== Schizosaccharomyces pombe rpc82 (DNA-directed RNA polymerase III subunit rpc3) ==

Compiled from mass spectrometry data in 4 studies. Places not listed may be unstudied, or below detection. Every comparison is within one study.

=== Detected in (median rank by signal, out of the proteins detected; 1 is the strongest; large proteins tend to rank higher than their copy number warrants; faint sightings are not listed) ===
* cultured cells; #1600 of 3000 (2 studies, 1200 to 2100)

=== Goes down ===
* phosphate-free medium for 8 h vs before starvation — Schizosaccharomyces pombe whole-cell lysates — 1.4x
* phosphate-free medium for 12 h vs before starvation — Schizosaccharomyces pombe whole-cell lysates — 1.3x

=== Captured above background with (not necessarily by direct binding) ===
* GFP-CENP-A (Cnp1) pull-down vs untagged control — anti-GFP pull-downs of MNase-solubilized chromatin from fission yeast cells — 72x (n=4)
* Ino80-3HA pull-down vs untagged control — anti-HA pull-downs from fission yeast cells — quantified only in Ino80-HA bait (n=3)